Title: Drosophila melanogaster Vrp1 (Verprolin 1, isoform G)

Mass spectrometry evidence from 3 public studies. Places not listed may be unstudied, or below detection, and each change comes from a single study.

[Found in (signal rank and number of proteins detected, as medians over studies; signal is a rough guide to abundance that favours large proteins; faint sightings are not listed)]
- testis [rank 3100 of 5700 (1 study)]
- prepupa [rank 3600 of 6900 (1 study)]

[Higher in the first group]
- P. entomophila infection (16 h) vs uninfected — dissected guts of adult male Drosophila melanogaster — 1.5-fold (n=5)
- P. entomophila infection (16 h) vs uninfected — dissected guts of adult female Drosophila melanogaster — quantified only in female 16 h infected (n=5)